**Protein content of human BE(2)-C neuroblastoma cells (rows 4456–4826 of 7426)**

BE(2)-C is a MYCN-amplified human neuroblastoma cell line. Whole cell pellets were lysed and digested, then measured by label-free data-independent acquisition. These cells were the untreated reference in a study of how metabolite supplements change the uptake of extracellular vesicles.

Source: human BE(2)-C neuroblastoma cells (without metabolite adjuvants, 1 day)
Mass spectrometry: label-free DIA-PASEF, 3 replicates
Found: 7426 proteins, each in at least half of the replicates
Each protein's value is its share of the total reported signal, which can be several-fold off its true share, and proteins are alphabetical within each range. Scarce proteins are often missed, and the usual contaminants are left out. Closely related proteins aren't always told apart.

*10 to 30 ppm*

| Gene name | Name |
| --- | --- |
| AAK1 | AP2-associated protein kinase 1 |
| ABCC5 | ATP-binding cassette sub-family C member 5 |
| ACO1 | Cytoplasmic aconitate hydratase |
| ACSS2 | Acetyl-coenzyme A synthetase, cytoplasmic |
| ADGRL2 | Adhesion G protein-coupled receptor L2 |
| AGA | N(4)-(beta-N-acetylglucosaminyl)-L-asparaginase |
| AGPAT2 | 1-acyl-sn-glycerol-3-phosphate acyltransferase beta |
| AGTPBP1 | Cytosolic carboxypeptidase 1 |
| AKAP13 | A-kinase anchor protein 13 |
| ALAD | Delta-aminolevulinic acid dehydratase |
| ALG13 | UDP-N-acetylglucosamine transferase subunit ALG13 |
| AMDHD2 | N-acetylglucosamine-6-phosphate deacetylase |
| ANAPC2 | Anaphase-promoting complex subunit 2 |
| ANKRD44 | Serine/threonine-protein phosphatase 6 regulatory ankyrin repeat subunit B |
| ANKRD52 | Serine/threonine-protein phosphatase 6 regulatory ankyrin repeat subunit C |
| APBA2 | Amyloid-beta A4 precursor protein-binding family A member 2 |
| ARAF | Serine/threonine-protein kinase A-Raf |
| ARAP3 | Arf-GAP with Rho-GAP domain, ANK repeat and PH domain-containing protein 3 |
| ARFIP2 | Arfaptin-2 |
| ARHGEF17 | Rho guanine nucleotide exchange factor 17 |
| ARHGEF18 | Rho guanine nucleotide exchange factor 18 |
| ARIH2 | E3 ubiquitin-protein ligase ARIH2 |
| ARL14EP | ARL14 effector protein |
| ARMC9 | LisH domain-containing protein ARMC9 |
| ARRB2 | Beta-arrestin-2 |
| ATL3 | Atlastin-3 |
| ATP6V1E2 | V-type proton ATPase subunit E 2 |
| ATP6V1F | V-type proton ATPase subunit F |
| ATP8A1 | Phospholipid-transporting ATPase IA |
| ATRN | Attractin |
| BAG4 | BAG family molecular chaperone regulator 4 |
| BARGIN | Bargin |
| BCL2L1 | Bcl-2-like protein 1 |
| BCR | Breakpoint cluster region protein |
| BEND3 | BEN domain-containing protein 3 |
| BMP2K | BMP-2-inducible protein kinase |
| BORCS6 | BLOC-1-related complex subunit 6 |
| BPGM | Bisphosphoglycerate mutase |
| BRCA1 | Breast cancer type 1 susceptibility protein |
| BRPF1 | Peregrin |
| BTN2A1 | Butyrophilin subfamily 2 member A1 |
| C4A | Complement C4-A |
| C8orf82 | UPF0598 protein C8orf82 |
| CAMK2G | Calcium/calmodulin-dependent protein kinase type II subunit gamma |
| CAMSAP2 | Calmodulin-regulated spectrin-associated protein 2 |
| CARD19 | Caspase recruitment domain-containing protein 19 |
| CCDC50 | Coiled-coil domain-containing protein 50 |
| CCDC71L | Coiled-coil domain-containing protein 71L |
| CCDC88A | Girdin |
| CCNC | Cyclin-C |
| CCNH | Cyclin-H |
| CCNY | Cyclin-Y |
| CD46 | Membrane cofactor protein |
| CD55 | Complement decay-accelerating factor |
| CELF3 | CUGBP Elav-like family member 3 |
| CENPC | Centromere protein C |
| CEP43 | Centrosomal protein 43 |
| CHD1L | Chromodomain-helicase-DNA-binding protein 1-like |
| CHEK1 | Serine/threonine-protein kinase Chk1 |
| CHEK2 | Serine/threonine-protein kinase Chk2 |
| CHTF18 | Chromosome transmission fidelity protein 18 homolog |
| CIAO2A | Cytosolic iron-sulfur assembly component 2A |
| CKS2 | Cyclin-dependent kinases regulatory subunit 2 |
| CLASP2 | CLIP-associating protein 2 |
| CLIC6 | Chloride intracellular channel protein 6 |
| CLIP1 | CAP-Gly domain-containing linker protein 1 |
| CNOT6L | CCR4-NOT transcription complex subunit 6-like |
| CNST | Consortin |
| COG2 | Conserved oligomeric Golgi complex subunit 2 |
| COG3 | Conserved oligomeric Golgi complex subunit 3 |
| COG6 | Conserved oligomeric Golgi complex subunit 6 |
| COL6A1 | Collagen alpha-1(VI) chain |
| COMMD4 | COMM domain-containing protein 4 |
| COX16 | Cytochrome c oxidase assembly protein COX16 homolog, mitochondrial |
| CPAP | Centrosomal P4.1-associated protein |
| CPNE2 | Copine-2 |
| CPNE4 | Copine-4 |
| CRAT | Carnitine O-acetyltransferase |
| CRELD1 | Protein disulfide isomerase CRELD1 |
| CRYZL1 | Quinone oxidoreductase-like protein 1 |
| CSNK1G3 | Casein kinase I isoform gamma-3 |
| DAGLB | Diacylglycerol lipase-beta |
| DDHD1 | Phospholipase DDHD1 |
| DENND4A | C-myc promoter-binding protein |
| DHPS | Deoxyhypusine synthase |
| DHX40 | Probable ATP-dependent RNA helicase DHX40 |
| DIAPH3 | Protein diaphanous homolog 3 |
| DIRAS1 | GTP-binding protein Di-Ras1 |
| DLG2 | Disks large homolog 2 |
| DMAP1 | DNA methyltransferase 1-associated protein 1 |
| DNAJB12 | DnaJ homolog subfamily B member 12 |
| DNAJC21 | DnaJ homolog subfamily C member 21 |
| DNAJC6 | Auxilin |
| DOHH | Deoxyhypusine hydroxylase |
| DPH1 | 2-(3-amino-3-carboxypropyl)histidine synthase subunit 1 |
| DPH2 | 2-(3-amino-3-carboxypropyl)histidine synthase subunit 2 |
| DPH6 | Diphthine--ammonia ligase |
| DPP8 | Dipeptidyl peptidase 8 |
| DPY19L4 | Probable C-mannosyltransferase DPY19L4 |
| DPYD | Dihydropyrimidine dehydrogenase [NADP(+)] |
| DPYSL4 | Dihydropyrimidinase-related protein 4 |
| DTL | Denticleless protein homolog |
| DYNC2H1 | Cytoplasmic dynein 2 heavy chain 1 |
| DYNLT1 | Dynein light chain Tctex-type 1 |
| EBF1 | Transcription factor COE1 |
| ECT2 | Protein ECT2 |
| EFNB1 | Ephrin-B1 |
| EGLN1 | Egl nine homolog 1 |
| EIF4ENIF1 | Eukaryotic translation initiation factor 4E transporter |
| ELOA | Elongin-A |
| EP400 | E1A-binding protein p400 |
| ERCC4 | DNA repair endonuclease XPF |
| ERMP1 | Endoplasmic reticulum metallopeptidase 1 |
| ESRRG | Estrogen-related receptor gamma |
| ETHE1 | Persulfide dioxygenase ETHE1, mitochondrial |
| EVL | Ena/VASP-like protein |
| EXOC8 | Exocyst complex component 8 |
| EYA1 | Protein phosphatase EYA1 |
| FAHD2A | Oxaloacetate tautomerase FAHD2A, mitochondrial |
| FAM76B | Protein FAM76B |
| FAM83D | Protein FAM83D |
| FASTKD3 | FAST kinase domain-containing protein 3, mitochondrial |
| FBXL15 | F-box/LRR-repeat protein 15 |
| FHIT | Bis(5'-adenosyl)-triphosphatase |
| FLYWCH2 | FLYWCH family member 2 |
| FNDC3B | Fibronectin type III domain-containing protein 3B |
| FRYL | Protein furry homolog-like |
| FUT11 | GDP-fucose protein O-fucosyltransferase 4 |
| GALC | Galactocerebrosidase |
| GALE | UDP-glucose 4-epimerase |
| GALNT7 | N-acetylgalactosaminyltransferase 7 |
| GAMT | Guanidinoacetate N-methyltransferase |
| GAN | Gigaxonin |
| GATC | Glutamyl-tRNA(Gln) amidotransferase subunit C, mitochondrial |
| GCFC2 | Intron Large complex component GCFC2 |
| GCH1 | GTP cyclohydrolase 1 |
| GEMIN6 | Gem-associated protein 6 |
| GINS4 | DNA replication complex GINS protein SLD5 |
| GMNN | Geminin |
| GNPTG | N-acetylglucosamine-1-phosphotransferase subunit gamma |
| GPAM | Glycerol-3-phosphate acyltransferase 1, mitochondrial |
| GPATCH11 | G patch domain-containing protein 11 |
| GPD1L | Glycerol-3-phosphate dehydrogenase 1-like protein |
| GPN3 | GPN-loop GTPase 3 |
| GRAMD4 | GRAM domain-containing protein 4 |
| GSE1 | Genetic suppressor element 1 |
| HAUS5 | HAUS augmin-like complex subunit 5 |
| HAUS6 | HAUS augmin-like complex subunit 6 |
| HDHD3 | Haloacid dehalogenase-like hydrolase domain-containing protein 3 |
| HERC4 | Probable E3 ubiquitin-protein ligase HERC4 |
| HGSNAT | Heparan-alpha-glucosaminide N-acetyltransferase |
| HIP1 | Huntingtin-interacting protein 1 |
| HMBOX1 | Homeobox-containing protein 1 |
| HOOK3 | Protein Hook homolog 3 |
| HSD17B7 | 3-keto-steroid reductase/17-beta-hydroxysteroid dehydrogenase 7 |
| IAH1 | Isoamyl acetate-hydrolyzing esterase 1 homolog |
| ICMT | Protein-S-isoprenylcysteine O-methyltransferase |
| IFT27 | Intraflagellar transport protein 27 homolog |
| IKBKG | NF-kappa-B essential modulator |
| INO80E | INO80 complex subunit E |
| IRF3 | Interferon regulatory factor 3 |
| ITGB1BP1 | Integrin beta-1-binding protein 1 |
| JUNB | Transcription factor JunB |
| KATNAL1 | Katanin p60 ATPase-containing subunit A-like 1 |
| KIAA2013 | Uncharacterized protein KIAA2013 |
| KIF14 | Kinesin-like protein KIF14 |
| KIF1C | Kinesin-like protein KIF1C |
| KIF4B | Chromosome-associated kinesin KIF4B |
| LGMN | Legumain |
| LRCH1 | Leucine-rich repeat and calponin homology domain-containing protein 1 |
| LRRC41 | Leucine-rich repeat-containing protein 41 |
| LRRC8E | Volume-regulated anion channel subunit LRRC8E |
| MAEA | E3 ubiquitin-protein transferase MAEA |
| MANEA | Glycoprotein endo-alpha-1,2-mannosidase |
| MAP7D1 | MAP7 domain-containing protein 1 |
| MBD1 | Methyl-CpG-binding domain protein 1 |
| MCAM | Cell surface glycoprotein MUC18 |
| MCUR1 | Mitochondrial calcium uniporter regulator 1 |
| MED12 | Mediator of RNA polymerase II transcription subunit 12 |
| MED15 | Mediator of RNA polymerase II transcription subunit 15 |
| MED18 | Mediator of RNA polymerase II transcription subunit 18 |
| MED6 | Mediator of RNA polymerase II transcription subunit 6 |
| MEIS1 | Homeobox protein Meis1 |
| MEIS2 | Homeobox protein Meis2 |
| MELK | Maternal embryonic leucine zipper kinase |
| MFSD1 | Lysosomal dipeptide transporter MFSD1 |
| MGA | MAX gene-associated protein |
| MICAL3 | [F-actin]-monooxygenase MICAL3 |
| MIEF1 | Mitochondrial dynamics protein MIEF1 |
| MINDY3 | Ubiquitin carboxyl-terminal hydrolase MINDY-3 |
| MLF2 | Myeloid leukemia factor 2 |
| MLYCD | Malonyl-CoA decarboxylase, mitochondrial |
| MOCS3 | Adenylyltransferase and sulfurtransferase MOCS3 |
| MPV17L2 | Mpv17-like protein 2 |
| MRTFA | Myocardin-related transcription factor A |
| MSH3 | DNA mismatch repair protein Msh3 |
| MTARC1 | Mitochondrial amidoxime-reducing component 1 |
| MTCL3 | Microtubule cross-linking factor 3 |
| MTG2 | Mitochondrial ribosome-associated GTPase 2 |
| NAA30 | N-alpha-acetyltransferase 30 |
| NAF1 | H/ACA ribonucleoprotein complex non-core subunit NAF1 |
| NCAM2 | Neural cell adhesion molecule 2 |
| NDC80 | Kinetochore protein NDC80 homolog |
| NDEL1 | Nuclear distribution protein nudE-like 1 |
| NDUFAB1 | Acyl carrier protein, mitochondrial |
| NEDD1 | Protein NEDD1 |
| NEIL3 | Endonuclease 8-like 3 |
| NF2 | Merlin |
| NFKB1 | Nuclear factor NF-kappa-B p105 subunit |
| NME7 | Nucleoside diphosphate kinase homolog 7 |
| NR2C2AP | Nuclear receptor 2C2-associated protein |
| NSMCE1 | Non-structural maintenance of chromosomes element 1 homolog |
| OSBPL11 | Oxysterol-binding protein-related protein 11 |
| OSBPL9 | Oxysterol-binding protein-related protein 9 |
| OVCA2 | Esterase OVCA2 |
| P4HA2 | Prolyl 4-hydroxylase subunit alpha-2 |
| PALLD | Palladin |
| PAM | Peptidyl-glycine alpha-amidating monooxygenase |
| PANK1 | Pantothenate kinase 1 |
| PANK3 | Pantothenate kinase 3 |
| PARP16 | Protein mono-ADP-ribosyltransferase PARP16 |
| PAXIP1 | PAX-interacting protein 1 |
| PCF11 | Pre-mRNA cleavage complex 2 protein Pcf11 |
| PDCD2L | Programmed cell death protein 2-like |
| PDPK1 | 3-phosphoinositide-dependent protein kinase 1 |
| PDRG1 | p53 and DNA damage-regulated protein 1 |
| PDSS1 | All trans-polyprenyl-diphosphate synthase PDSS1 |
| PEDS1 | Plasmanylethanolamine desaturase 1 |
| PEX16 | Peroxisomal membrane protein PEX16 |
| PGS1 | CDP-diacylglycerol--glycerol-3-phosphate 3-phosphatidyltransferase, mitochondrial |
| PHC1 | Polyhomeotic-like protein 1 |
| PHF23 | PHD finger protein 23 |
| PICK1 | PRKCA-binding protein |
| PIK3R2 | Phosphatidylinositol 3-kinase regulatory subunit beta |
| PITPNC1 | Cytoplasmic phosphatidylinositol transfer protein 1 |
| PKMYT1 | Membrane-associated tyrosine- and threonine-specific cdc2-inhibitory kinase |
| PLEKHA5 | Pleckstrin homology domain-containing family A member 5 |
| PML | Protein PML |
| POLD3 | DNA polymerase delta subunit 3 |
| POLE | DNA polymerase epsilon catalytic subunit A |
| POM121C | Nuclear envelope pore membrane protein POM 121C |
| POMK | Protein O-mannose kinase |
| POP7 | Ribonuclease P protein subunit p20 |
| PPTC7 | Protein phosphatase PTC7 homolog |
| PRKAB1 | 5'-AMP-activated protein kinase subunit beta-1 |
| PRKCI | Protein kinase C iota type |
| PRMT6 | Protein arginine N-methyltransferase 6 |
| PRPS2 | Ribose-phosphate pyrophosphokinase 2 |
| PRUNE2 | Protein prune homolog 2 |
| PSME4 | Proteasome activator complex subunit 4 |
| PSMG4 | Proteasome assembly chaperone 4 |
| PTGFRN | Prostaglandin F2 receptor negative regulator |
| PTPN23 | Tyrosine-protein phosphatase non-receptor type 23 |
| PTPRO | Receptor-type tyrosine-protein phosphatase O |
| Q6ZSR9 | Uncharacterized protein FLJ45252 |
| QRICH1 | Transcriptional regulator QRICH1 |
| QSOX1 | Sulfhydryl oxidase 1 |
| RAB22A | Ras-related protein Rab-22A |
| RAB27A | Ras-related protein Rab-27A |
| RAB30 | Ras-related protein Rab-30 |
| RAB39B | Ras-related protein Rab-39B |
| RABEP1 | Rab GTPase-binding effector protein 1 |
| RABEPK | Rab9 effector protein with kelch motifs |
| RANBP10 | Ran-binding protein 10 |
| RASA1 | Ras GTPase-activating protein 1 |
| RBBP9 | Serine hydrolase RBBP9 |
| RBIS | Ribosomal biogenesis factor |
| RELA | Transcription factor p65 |
| RETREG3 | Reticulophagy regulator 3 |
| RFX1 | MHC class II regulatory factor RFX1 |
| RFX3 | Transcription factor RFX3 |
| RFX5 | DNA-binding protein RFX5 |
| RIMBP2 | RIMS-binding protein 2 |
| RINT1 | RAD50-interacting protein 1 |
| RIPOR1 | Rho family-interacting cell polarization regulator 1 |
| RMND5A | E3 ubiquitin-protein transferase RMND5A |
| RNF213 | E3 ubiquitin-protein ligase RNF213 |
| RPIA | Ribose-5-phosphate isomerase |
| RSAD1 | Radical S-adenosyl methionine domain-containing protein 1, mitochondrial |
| SAP130 | Histone deacetylase complex subunit SAP130 |
| SBF1 | Myotubularin-related protein 5 |
| SCRN3 | Secernin-3 |
| SCYL1 | N-terminal kinase-like protein |
| SCYL2 | SCY1-like protein 2 |
| SERPINF1 | Pigment epithelium-derived factor |
| SF3B5 | Splicing factor 3B subunit 5 |
| SGPP1 | Sphingosine-1-phosphate phosphatase 1 |
| SH3PXD2A | SH3 and PX domain-containing protein 2A |
| SIRT2 | NAD-dependent protein deacetylase sirtuin-2 |
| SLC20A1 | Sodium-dependent phosphate transporter 1 |
| SLC25A26 | Mitochondrial S-adenosylmethionine carrier protein |
| SLC44A2 | Choline transporter-like protein 2 |
| SLC4A7 | Sodium bicarbonate cotransporter 3 |
| SLC6A6 | Sodium- and chloride-dependent taurine transporter |
| SLU7 | Pre-mRNA-splicing factor SLU7 |
| SMC6 | Structural maintenance of chromosomes protein 6 |
| SMG8 | Nonsense-mediated mRNA decay factor SMG8 |
| SMIM13 | Small integral membrane protein 13 |
| SMYD3 | Histone-lysine N-methyltransferase SMYD3 |
| SNRPB | Small nuclear ribonucleoprotein-associated proteins B and B' |
| SNUPN | Snurportin-1 |
| SORL1 | Sortilin-related receptor |
| SRBD1 | S1 RNA-binding domain-containing protein 1 |
| ST3GAL6 | Type 2 lactosamine alpha-2,3-sialyltransferase |
| STAMBP | STAM-binding protein |
| STARD7 | StAR-related lipid transfer protein 7, mitochondrial |
| STAT5B | Signal transducer and activator of transcription 5B |
| STEAP3 | Metalloreductase STEAP3 |
| STX4 | Syntaxin-4 |
| STX8 | Syntaxin-8 |
| STXBP4 | Syntaxin-binding protein 4 |
| SYN2 | Synapsin-2 |
| SYNE1 | Nesprin-1 |
| SYT11 | Synaptotagmin-11 |
| SYVN1 | E3 ubiquitin-protein ligase synoviolin |
| TACC3 | Transforming acidic coiled-coil-containing protein 3 |
| TAF5 | Transcription initiation factor TFIID subunit 5 |
| TAF9B | Transcription initiation factor TFIID subunit 9B |
| TARBP1 | tRNA (guanosine(18)-2'-O)-methyltransferase TARBP1 |
| TBC1D5 | TBC1 domain family member 5 |
| TDG | G/T mismatch-specific thymine DNA glycosylase |
| TDP1 | Tyrosyl-DNA phosphodiesterase 1 |
| TEX30 | Testis-expressed protein 30 |
| THAP11 | THAP domain-containing protein 11 |
| TMBIM6 | Bax inhibitor 1 |
| TMEM237 | Transmembrane protein 237 |
| TMEM259 | Membralin |
| TMEM263 | Transmembrane protein 263 |
| TOLLIP | Toll-interacting protein |
| TOPBP1 | DNA topoisomerase 2-binding protein 1 |
| TPPP3 | Tubulin polymerization-promoting protein family member 3 |
| TRAPPC11 | Trafficking protein particle complex subunit 11 |
| TRAPPC6B | Trafficking protein particle complex subunit 6B |
| TRIP11 | Thyroid receptor-interacting protein 11 |
| TSC22D4 | TSC22 domain family protein 4 |
| TVP23B | Golgi apparatus membrane protein TVP23 homolog B |
| TYW1 | S-adenosyl-L-methionine-dependent tRNA 4-demethylwyosine synthase TYW1 |
| UBP1 | Upstream-binding protein 1 |
| UBTD2 | Ubiquitin domain-containing protein 2 |
| UHRF2 | E3 ubiquitin-protein ligase UHRF2 |
| UPF2 | Regulator of nonsense transcripts 2 |
| URGCP | Up-regulator of cell proliferation |
| USE1 | Vesicle transport protein USE1 |
| USP3 | Ubiquitin carboxyl-terminal hydrolase 3 |
| USP46 | Ubiquitin carboxyl-terminal hydrolase 46 |
| VPS35L | VPS35 endosomal protein-sorting factor-like |
| VPS8 | Vacuolar protein sorting-associated protein 8 homolog |
| WAC | WW domain-containing adapter protein with coiled-coil |
| WASH3P | Putative WAS protein family homolog 3 |
| WASH6P | WAS protein family homolog 6 |
| WASHC2C | WASH complex subunit 2C |
| WBP4 | WW domain-binding protein 4 |
| WDR13 | WD repeat-containing protein 13 |
| WDR20 | WD repeat-containing protein 20 |
| WDR41 | WD repeat-containing protein 41 |
| WIPF2 | WAS/WASL-interacting protein family member 2 |
| WRN | Bifunctional 3'-5' exonuclease/ATP-dependent helicase WRN |
| ZC3H7A | Zinc finger CCCH domain-containing protein 7A |
| ZC3H8 | Zinc finger CCCH domain-containing protein 8 |
| ZDHHC6 | Palmitoyltransferase ZDHHC6 |
| ZEB1 | Zinc finger E-box-binding homeobox 1 |
| ZFAND5 | AN1-type zinc finger protein 5 |
| ZFAND6 | AN1-type zinc finger protein 6 |
| ZGPAT | Zinc finger CCCH-type with G patch domain-containing protein |
| ZNF280C | Zinc finger protein 280C |
| ZNF48 | Zinc finger protein 48 |
| ZNF609 | Zinc finger protein 609 |
| ZNF668 | Zinc finger protein 668 |
| ZNF687 | Zinc finger protein 687 |
| ZNF768 | Zinc finger protein 768 |
| ZNF830 | Zinc finger protein 830 |